Title: BAG3 (BCL2 associated athanogene 3) in Canis lupus

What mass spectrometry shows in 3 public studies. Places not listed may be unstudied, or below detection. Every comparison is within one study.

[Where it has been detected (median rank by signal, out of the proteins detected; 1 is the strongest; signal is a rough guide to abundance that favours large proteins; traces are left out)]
* endothelial colony-forming cells	no. 1700 of 7200 (1 study)
* mammary tumor	no. 1300 of 2000 (1 study)

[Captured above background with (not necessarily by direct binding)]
* streptavidin pull-downs of APEX2 proximity-labelled proteins from MDCK-II cells; Pals1-APEX2-EGFP with H2O2 (0 min) vs no-peroxide control: quantified only in Pals1 0 min (n=3)